## FARS2 – Phenylalanyl-tRNA synthetase, Sus scrofa

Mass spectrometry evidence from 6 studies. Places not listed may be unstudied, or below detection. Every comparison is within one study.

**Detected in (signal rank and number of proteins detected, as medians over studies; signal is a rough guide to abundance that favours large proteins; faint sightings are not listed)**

- granulosa cells: #1100 of 3100 (1 study)
- anterior pituitary cells: #2200 of 6400 (1 study)
- kidney: #1800 of 3300 (1 study)
- pancreatic ductal organoids: #3600 of 8300 (1 study)
- endometrium: #3000 of 5100 (1 study)
- liver: #3700 of 5600 (1 study)